# Chitinase domain-containing protein 1 (Dmel\CG8460) in Drosophila melanogaster

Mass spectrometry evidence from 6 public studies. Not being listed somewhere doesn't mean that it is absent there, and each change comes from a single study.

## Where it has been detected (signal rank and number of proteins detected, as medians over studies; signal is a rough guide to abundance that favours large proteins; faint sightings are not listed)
  embryo  no. 930 of 1600 (1 study)
  testis  no. 2200 of 5700 (1 study)
  prepupa  no. 2700 of 6900 (1 study)
  larva  no. 3000 of 5100 (2 studies, 2800 to 3200)
  S2R+ cells  no. 2800 of 4200 (1 study)

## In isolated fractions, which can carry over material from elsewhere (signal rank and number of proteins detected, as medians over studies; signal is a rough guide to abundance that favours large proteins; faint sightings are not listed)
  L2-4 cells, chromatin  no. 790 of 3400 (1 study)